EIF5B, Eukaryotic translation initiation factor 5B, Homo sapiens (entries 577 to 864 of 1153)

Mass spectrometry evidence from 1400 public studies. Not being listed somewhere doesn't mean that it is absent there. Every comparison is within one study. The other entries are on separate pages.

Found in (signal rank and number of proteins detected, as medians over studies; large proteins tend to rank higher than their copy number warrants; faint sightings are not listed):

nasal epithelium ALI culture (Homo sapiens with Severe acute respiratory syndrome coronavirus 2); no. 1300 of 4300 (1 study)
conventional CD4+ T cells; no. 1100 of 3000 (1 study)
CHLA-266 cells; no. 1100 of 2700 (1 study)
EBC-1 cells; no. 1700 of 7100 (1 study)
CD34+ bone marrow cells; no. 1300 of 4100 (1 study)
HMEC-1 cells; no. 1200 of 3300 (1 study)
low-density neutrophils; no. 1200 of 3200 (1 study)
lung; no. 1500 of 5300 (6 studies, 780 to 2500)
prostate tumor orthograft (Homo sapiens with Mus musculus); no. 1100 of 3000 (1 study)
iPSC-derived microglia; no. 1600 of 6500 (3 studies, 580 to 1900)
nasal epithelium ALI culture; no. 1300 of 4300 (1 study)
pelvis; no. 1500 of 5400 (1 study)
cardiac organoids; no. 1500 of 5200 (2 studies, 1300 to 1700)
right atrium; no. 1500 of 5200 (2 studies, 1100 to 1900)
Hs 766T cells; no. 1000 of 2400 (2 studies, 900 to 1100)
pancreatic duct-like organoids; no. 1500 of 5200 (2 studies, 840 to 2100)
mature monocyte-derived dendritic cells; no. 1300 of 3800 (1 study)
head and neck squamous cell carcinoma tumor; no. 2000 of 9200 (1 study)
MUTZ-3 cells; no. 1300 of 4200 (1 study)
CD3+ T cells; no. 1200 of 3100 (1 study)
patient-derived glioblastoma cells; no. 1300 of 4100 (1 study)
BE(2)-C cells; no. 1500 of 5400 (2 studies, 1200 to 1800)
menstrual blood-derived mesenchymal stem cells; no. 750 of 1300 (1 study)
monocyte-derived mature dendritic cells; no. 1300 of 3900 (1 study)
hippocampus; no. 1400 of 4700 (2 studies, 680 to 2200)
UMRC-2 cells; no. 1000 of 2400 (1 study)
AML blasts; no. 1600 of 5800 (2 studies)
NBL-S cells; no. 1300 of 3900 (1 study)
regulatory T cells; no. 1200 of 3100 (1 study)
CD8+ T cell clones; no. 1100 of 2800 (1 study)
stratum corneum; no. 1300 of 3500 (1 study)
epidermis; no. 970 of 2100 (2 studies, 860 to 1100)
NLF cells; no. 1300 of 3600 (1 study)
intermediate monocytes; no. 1400 of 4100 (1 study)
medulloblastoma; no. 1900 of 7700 (2 studies, 1500 to 2200)
anterior lens capsule; no. 1600 of 5500 (1 study)
blastocyst; no. 1700 of 5800 (1 study)
skeletal muscle; no. 1300 of 3700 (6 studies, 860 to 2200)
spleen; no. 1300 of 3200 (1 study)
SNU-475 cells; no. 710 of 1000 (1 study)
epithelial cells; no. 1200 of 2900 (1 study)
leukemic stem/progenitor cells; no. 2000 of 7800 (1 study)
BJ fibroblasts; no. 1100 of 2500 (1 study)
tonsil; no. 1300 of 3600 (2 studies, 1200 to 1500)
neural stem cell spheroids; no. 1200 of 2600 (1 study)
skeletal muscle fibers; no. 1100 of 2200 (4 studies, 910 to 1400)
LN-18 cells; no. 1100 of 2300 (1 study)
iPSC-derived midbrain progenitor cells; no. 1800 of 6700 (1 study)
endometrium; no. 1400 of 4000 (1 study)
iPSC-derived macrophages; no. 1500 of 4500 (4 studies, 790 to 2500)
HCC1937 cells; no. 1500 of 4100 (1 study)
pancreatic cancer cell lines; no. 1400 of 3500 (1 study)
mobilized peripheral blood CD34+ cells; no. 2100 of 8300 (1 study)
HK-2 cells; no. 1600 of 4600 (2 studies, 1400 to 1800)
white matter; no. 1900 of 6900 (1 study)
RH36 cells; no. 1500 of 4300 (1 study)
vertebra; no. 1800 of 5700 (1 study)
dentate gyrus; no. 1600 of 4900 (1 study)
MDA-MB-436 cells; no. 950 of 1600 (1 study)
QH cells; no. 1400 of 3500 (1 study)
brain organoids (Homo sapiens with Oropouche virus); no. 1700 of 5200 (1 study)
ileum; no. 1400 of 3500 (1 study)
primary hepatocytes; no. 1700 of 5400 (2 studies, 1500 to 2000)
cardiac microtissue; no. 1400 of 3300 (1 study)
MDA-MB-415 cells; no. 1500 of 4000 (1 study)
myocardium; no. 1900 of 6000 (1 study)
hepatic progenitor cells; no. 1400 of 3400 (1 study)
cytotrophoblast progenitor cells; no. 1300 of 2900 (1 study)
platelets; no. 1400 of 3500 (3 studies, 1200 to 2400)
ventricular zone; no. 1200 of 2600 (1 study)
CHP-212 cells; no. 1100 of 1900 (1 study)
iPSC-derived dopaminergic neurons; no. 2300 of 8800 (1 study)
articular chondrocytes; no. 2100 of 7200 (1 study)
monocyte-derived mature dendritic cells (Homo sapiens with Human alphaherpesvirus 2); no. 1500 of 3900 (1 study)
colorectal tumor; no. 1600 of 4000 (5 studies, 1000 to 1800)
chronic lymphocytic leukemia cells; no. 1500 of 3800 (3 studies, 1200 to 1600)
vertebra bone marrow; no. 1800 of 5400 (1 study)
circulating osteoprogenitor cells; no. 1300 of 2900 (1 study)
hTERT-BJ-5ta fibroblasts; no. 1200 of 2300 (1 study)
medulloblastoma tumor; no. 2300 of 8300 (1 study)
kidney organoids; no. 1600 of 3800 (2 studies, 1400 to 1700)
PEO1 cells; no. 2000 of 6300 (1 study)
liver; no. 1800 of 4800 (18 studies, middle half 1500 to 2100)
colon; no. 1700 of 4400 (6 studies, 1000 to 2600)
bone marrow leukemic blasts; no. 1200 of 2200 (1 study)
cortical plate; no. 1300 of 2600 (1 study)
left atrium; no. 1900 of 5300 (1 study)
skull; no. 1800 of 5100 (1 study)
differentiated neurons; no. 1500 of 3200 (1 study)
mature monocyte-derived dendritic cells (Homo sapiens with human herpesvirus 2); no. 1600 of 3800 (1 study)
hepatocyte spheroids; no. 1500 of 3200 (3 studies, 1300 to 1800)
nasal mucosa; no. 1600 of 4000 (1 study)
colon goblet cells; no. 2100 of 6800 (1 study)
colon mucosa; no. 1600 of 3700 (4 studies, 1400 to 1800)
prostate tumor xenograft; no. 1000 of 1500 (1 study)
HSMM-C3 cells; no. 1700 of 4100 (1 study)
transplanted colon organoids; no. 1800 of 4700 (1 study)
brainstem organoids; no. 1500 of 3000 (1 study)
H292 cells; no. 1100 of 1700 (1 study)
macrophages; no. 1600 of 3600 (2 studies, 1500 to 1700)
olfactory mucosa; no. 1500 of 3300 (1 study)
jejunal enteroids; no. 2200 of 6700 (1 study)
HFF-1 cells (Homo sapiens with Monkeypox virus); no. 1500 of 3000 (1 study)
CD4+ CAR-T cells; no. 1900 of 5100 (1 study)
pancreatic ductal adenocarcinoma xenograft (Homo sapiens with Mus musculus); no. 1400 of 2800 (1 study)
SK-N-BE(2)-C cells; no. 1900 of 4700 (1 study)
tumor interstitial fluid; no. 1300 of 2200 (1 study)
cardiac fibroblasts; no. 1500 of 3200 (2 studies, 840 to 2200)
left ventricle; no. 1900 of 5000 (5 studies, 1500 to 2500)
interventricular septum; no. 2000 of 5400 (1 study)
HCT-15 cells; no. 2100 of 5900 (2 studies, 750 to 3500)
intestine; no. 1300 of 2400 (2 studies, 1200 to 1500)
Huh7 cells (Homo sapiens with Zika virus); no. 1200 of 1800 (1 study)
intestinal organoid monolayers (Homo sapiens with microbial community); no. 2200 of 6300 (1 study)
VM-Cub-1 cells; no. 1400 of 2400 (1 study)
MO3.13 cells; no. 1200 of 1800 (2 studies, 1100 to 1300)
HFF cells infected with parasites (Toxoplasma gondii with Homo sapiens); no. 1800 of 4000 (1 study)
adipocytes; no. 1700 of 3700 (2 studies, 1200 to 2200)
adrenal gland; no. 2200 of 6300 (3 studies, 1600 to 2400)
skin; no. 1700 of 3400 (9 studies, middle half 1300 to 2000)
pelvis bone marrow; no. 2100 of 5500 (1 study)
pancreatic stroma; no. 2100 of 5300 (1 study)
LGG275 astrocytoma cells; no. 2100 of 5300 (1 study)
esophageal epithelium; no. 1400 of 2500 (1 study)
colon submucosa/wall; no. 1600 of 3000 (1 study)
HepaRG cells; no. 1400 of 2400 (1 study)
monocytes; no. 1600 of 2900 (4 studies, 1300 to 1800)
hepatocytes; no. 1900 of 4100 (7 studies, 1200 to 2100)
brain; no. 2100 of 5100 (3 studies, 1700 to 3000)
colorectal adenoma; no. 2100 of 5200 (2 studies, 2000 to 2200)
dermis; no. 1500 of 2500 (2 studies, 1000 to 1900)
monocyte-derived macrophages; no. 2200 of 5700 (7 studies, 1100 to 3200)
olfactory bulb; no. 1700 of 3300 (1 study)
Huh-7 Lunet cells; no. 1500 of 2700 (1 study)
breast; no. 2400 of 6600 (2 studies, 610 to 4200)
monocyte-derived dendritic cells; no. 1400 of 2100 (1 study)
right ventricle myocardium; no. 1500 of 2600 (1 study)
teratoma; no. 1800 of 3400 (1 study)
visceral adipose tissue; no. 1500 of 2400 (2 studies, 1400 to 1500)
pheochromocytoma cells; no. 1800 of 3600 (1 study)
epidermal keratinocytes; no. 1500 of 2600 (2 studies, 670 to 2400)
1411H cells; no. 1400 of 2100 (1 study)
umbilical cord blood; no. 1400 of 2200 (1 study)
tear fluid; no. 1800 of 3200 (2 studies, 1400 to 2100)
epithelium overlying fibroblastic foci; no. 1600 of 2500 (1 study)
monocytes (Homo sapiens with Zika virus); no. 1700 of 2800 (1 study)
cerebral cortex; no. 2300 of 5500 (4 studies, 2200 to 3000)
Purkinje cells; no. 1800 of 3400 (1 study)
frontal lobe; no. 1700 of 2900 (1 study)
kidney; no. 2100 of 4500 (3 studies, 1800 to 2400)
craniopharyngioma; no. 1900 of 3600 (1 study)
olfactory neuroepithelial cells; no. 1700 of 2900 (1 study)
skull bone marrow; no. 2100 of 4300 (1 study)
high-grade glioma; no. 2200 of 4600 (1 study)
fibroblastic foci; no. 1700 of 2700 (1 study)
urinary bladder; no. 2200 of 4600 (1 study)
soleus muscle; no. 2300 of 4700 (2 studies, 2200 to 2300)
pancreatic tumor epithelium; no. 1900 of 3200 (1 study)
left ventricle myocardium; no. 1700 of 2700 (2 studies, 1500 to 2000)
gingival crevicular fluid (Homo sapiens with microbial community); no. 1700 of 2500 (1 study)
dorsolateral prefrontal cortex; no. 1800 of 2800 (1 study)
rectal cancer; no. 2200 of 4000 (1 study)
anus; no. 1700 of 2600 (1 study)
heart; no. 2000 of 3500 (2 studies, 1700 to 2400)
paraganglioma; no. 2000 of 3500 (1 study)
tumor-associated macrophages; no. 2400 of 4700 (2 studies, 1200 to 3500)
perirhinal cortex; no. 2400 of 4900 (1 study)
brainstem; no. 2200 of 4000 (1 study)
subcutaneous adipose tissue; no. 2200 of 3900 (3 studies, 1500 to 2500)
SCC13 cells; no. 2300 of 4400 (1 study)
induced hepatocytes; no. 2700 of 5900 (1 study)
placental villi; no. 2100 of 3200 (1 study)
IMR-90 cells; no. 3200 of 7500 (1 study)
SCC-25 cells; no. 2200 of 3300 (1 study)
jejunal enterocytes; no. 3000 of 6200 (1 study)
frontal cortex; no. 2800 of 5100 (2 studies, 2000 to 3500)
placental villi (Homo sapiens with Zika virus); no. 2200 of 3200 (1 study)
HSC-6 cells; no. 2200 of 3200 (1 study)
premotor cortex; no. 2400 of 3700 (1 study)
neutrophils; no. 2200 of 3200 (3 studies, 1000 to 2700)
2-cell embryo; no. 3100 of 6100 (1 study)
cerebellum; no. 2300 of 3500 (2 studies, 2200 to 2500)
jejunal mucosa; no. 3200 of 6400 (1 study)
blood neutrophils; no. 2600 of 4200 (6 studies, 1900 to 3100)
thyroid gland; no. 2700 of 4100 (2 studies, 2400 to 3000)
right atrial appendage; no. 2600 of 3900 (1 study)
iPSC-derived midbrain dopaminergic neurons; no. 3500 of 6800 (2 studies, 3400 to 3600)
temporal cortex; no. 3000 of 4800 (2 studies, 2600 to 3400)
carotid atherosclerotic plaque; no. 2900 of 4400 (1 study)
skin tumor; no. 3500 of 6500 (1 study)
bile duct; no. 3000 of 4600 (1 study)
mesangial cells; no. 3800 of 6800 (1 study)
substantia nigra; no. 3600 of 5200 (1 study)

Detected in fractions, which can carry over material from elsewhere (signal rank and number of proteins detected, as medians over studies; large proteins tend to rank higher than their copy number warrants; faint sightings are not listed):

KU812 cells, RNA-binding proteome; no. 5 of 1400 (1 study)
Huh7 cells, cytoplasm; no. 62 of 5700 (1 study)
lung cancer cell lines, culture medium; no. 100 of 4100 (1 study)
fibroblasts, organelles; no. 140 of 6700 (1 study)
fibroblasts, organelles (Homo sapiens with Murine respirovirus); no. 160 of 6700 (1 study)
pancreatic cancer cell lines, culture medium; no. 130 of 4100 (1 study)
MDA-MB-231 cells, sheddome supernatant; no. 110 of 2100 (1 study)
K562 cells, NP-40-soluble fraction; no. 190 of 5400 (1 study)
colorectal cancer cell lines, culture medium; no. 190 of 4100 (1 study)
U2OS cells, mitochondria; no. 150 of 2100 (1 study)
fibroblasts, cytosol; no. 260 of 6100 (1 study)
MOLM-13 cells, mitochondria; no. 160 of 2100 (1 study)
fibroblasts, cytosol (Homo sapiens with Murine respirovirus); no. 270 of 5900 (1 study)
cancer-associated fibroblasts, culture medium; no. 250 of 4100 (1 study)
T-47D cells, extracellular vesicles; no. 100 of 690 (1 study)
HEK293T cells, gel filtration complex fractions; no. 160 of 1500 (1 study)
HBEC34-KT cells, culture medium; no. 290 of 5000 (1 study)
PC-3 cells, membranes; no. 290 of 4600 (1 study)
HEK293T cells, microsomes; no. 350 of 6400 (1 study)
KBM-7 cells, chromatin; no. 290 of 3200 (1 study)
Huh7 cells, culture medium; no. 190 of 1400 (1 study)
HEK293F cells, sucrose cushion pellet; no. 240 of 2000 (1 study)
pancreatic cells, culture medium; no. 110 of 370 (1 study)
U2OS cells, SDS-insoluble fraction; no. 190 of 1000 (1 study)
K562 cells, lysosomal insoluble fraction; no. 360 of 3600 (1 study)
HCT116 cells, cytoplasm; no. 370 of 3000 (2 studies, 180 to 550)
HepG2 cells, mitochondria; no. 280 of 1700 (1 study)
HEK293T cells, FUS droplets; no. 340 of 2400 (1 study)
MDA-MB-231 cells, culture medium; no. 320 of 2000 (3 studies, 98 to 530)
MEG-01 cells, secretome; no. 350 of 2300 (1 study)
RPE1 cells, chromatin; no. 500 of 4600 (1 study)
RPE1 cells, DNA-protein cross-links; no. 340 of 2200 (1 study)
HEK293 cells, Sarkosyl-soluble fraction; no. 430 of 3300 (1 study)
MIA PaCa-2 cells, culture medium; no. 380 of 2600 (2 studies, 350 to 420)
rhabdomyosarcoma cells, membranes; no. 510 of 4500 (1 study)
HEK293 cells, cytosol; no. 460 of 3500 (1 study)
U937 cells, culture medium; no. 360 of 2100 (1 study)
iPSC-derived cortical neurons, insoluble fraction; no. 450 of 3200 (1 study)
HNSCC cell lines, culture medium; no. 430 of 3000 (1 study)
OE21 cells, culture medium; no. 280 of 1200 (1 study)
JEG-3 cells, extracellular vesicles (Homo sapiens with Zika virus); no. 330 of 1600 (1 study)
Expi293F cells, extracellular vesicles; no. 440 of 2900 (1 study)
MDA-MB-468 cells, culture medium; no. 430 of 2400 (1 study)
HEK293F cells, cytosol; no. 480 of 2900 (1 study)
PC-3 cells, extracellular vesicles; no. 530 of 3600 (1 study)
LS1034 cells, culture medium; no. 680 of 5700 (1 study)
Huh7 cells, nucleus; no. 590 of 4200 (1 study)
pancreatic cancer cells, culture medium; no. 330 of 1300 (1 study)
pancreatic cancer stem cells, culture medium; no. 340 of 1400 (1 study)
plasma cells, cell surface; no. 540 of 3500 (1 study)
pancreatic ductal adenocarcinoma cells, secretome; no. 510 of 3100 (1 study)
HEK293F cells, cytoplasm; no. 700 of 5700 (1 study)
Jurkat cells, extracellular vesicles; no. 600 of 4100 (2 studies, 490 to 720)
brain microvascular endothelial cells, extracellular vesicles; no. 510 of 2900 (1 study)
MIA PaCa-2 cells, membranes; no. 460 of 2300 (1 study)
HPDE cells, culture medium; no. 430 of 2000 (1 study)
U2OS cells, microtubule-enriched residue; no. 520 of 2800 (1 study)
PANC-1 cells, culture medium; no. 520 of 2800 (1 study)
fibroblasts, nucleus; no. 790 of 6600 (1 study)
MCF-7 cells, extracellular vesicles; no. 470 of 2300 (2 studies, 380 to 570)
fibroblasts, nucleus (Homo sapiens with Murine respirovirus); no. 810 of 6600 (1 study)
MDS-L cells, nucleus; no. 490 of 2400 (1 study)
HEK293 cells, soluble fraction; no. 660 of 4300 (1 study)
MIA PaCa-2 cells, cell surface; no. 380 of 1300 (1 study)
BEAS-2B cells, nucleus; no. 620 of 3600 (1 study)
LNCaP cells, extracellular vesicles; no. 650 of 3800 (1 study)
HUVEC, culture medium; no. 580 of 3100 (1 study)
LAPC-4 cells, extracellular vesicles; no. 780 of 5600 (1 study)
JEG-3 cells, extracellular vesicles; no. 420 of 1600 (1 study)
Jurkat cells, nucleus; no. 460 of 1900 (1 study)
BLaER1 cells, chromatin; no. 740 of 4800 (1 study)
Ewing sarcoma xenograft tumors, plasma membrane (Homo sapiens with Mus musculus); no. 460 of 1800 (1 study)
NCI-H2081 cells, culture medium; no. 410 of 1400 (1 study)
iPSC-derived astrocytes, extracellular vesicles (Homo sapiens with JC polyomavirus); no. 670 of 3600 (1 study)
HCT116 cells, culture medium; no. 560 of 2400 (2 studies, 550 to 560)
primary NK cells, extracellular vesicles; no. 480 of 1700 (1 study)
naive pluripotent stem cells, chromatin; no. 870 of 5600 (1 study)
NCCIT cells, membranes; no. 690 of 3400 (1 study)
KG-1a cells, SMA-resistant membranes; no. 610 of 2700 (1 study)
foreskin fibroblasts, cytoplasm; no. 910 of 5900 (1 study)
HS-5 cells, culture medium; no. 520 of 1900 (1 study)
SW480 cells, extracellular vesicles; no. 540 of 2000 (1 study)
K562 cells, lysosomes; no. 740 of 3700 (1 study)
HEK293 cells, chromatin; no. 820 of 4500 (1 study)
HEK293 cells, nucleoplasm; no. 750 of 3700 (2 studies, 580 to 910)
RKO cells, culture medium; no. 580 of 2200 (1 study)
HD-MB03 cells, nucleus; no. 580 of 2200 (1 study)
KM12L4a cells, culture medium; no. 650 of 2700 (1 study)
virions (Zaire ebolavirus with Homo sapiens); no. 730 of 3300 (1 study)
MDA-MB-231 cells, extracellular vesicles; no. 590 of 2000 (1 study)
RPMI 8226 cells, cell surface; no. 670 of 2600 (2 studies, 450 to 890)
PNT2 cells, membranes; no. 740 of 3000 (1 study)
MM.1S cells, cell surface; no. 730 of 2900 (1 study)
iPSC-derived cardiac fibroblast matrix, decellularized extracellular matrix; no. 1000 of 5700 (1 study)
MDA-MB-231 cells, cytosol; no. 880 of 4200 (1 study)